**F52C9.3 (Uncharacterized protein F52C9.3), Caenorhabditis elegans**

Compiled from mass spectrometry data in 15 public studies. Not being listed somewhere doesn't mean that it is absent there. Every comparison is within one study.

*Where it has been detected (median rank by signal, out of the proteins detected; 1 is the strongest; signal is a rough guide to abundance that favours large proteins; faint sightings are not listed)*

- L4 larva; rank 710 of 6000 (1 study)
- whole animal; rank 1800 of 5500 (2 studies, 1700 to 1900)
- young adult; rank 2200 of 5200 (2 studies, 2200 to 2300)
- whole organism; rank 2100 of 4100 (4 studies, 1600 to 2400)
- whole body; rank 2500 of 5200 (5 studies, 2100 to 3400)

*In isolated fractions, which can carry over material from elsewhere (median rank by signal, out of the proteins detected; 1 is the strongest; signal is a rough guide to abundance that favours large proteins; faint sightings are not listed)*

- L4 larva, mitochondria; rank 1600 of 5900 (1 study)

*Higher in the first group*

- L3 larvae (exiting dauer) vs dauer larvae — whole daf-2(e1370) mutant Caenorhabditis elegans larvae — 12-fold (n=3)
- ncl-1 RNAi vs control RNAi at adult day 6 — whole adult Caenorhabditis elegans worms fed E. coli HT115 — 1.7-fold (n=5)
- ncl-1 RNAi vs control RNAi at adult day 12 — whole adult Caenorhabditis elegans worms fed E. coli HT115 — 1.8-fold (n=5)

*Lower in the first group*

- day 6 vs day 0, wild type — insoluble protein aggregates from Caenorhabditis elegans — 1.8-fold (n=3)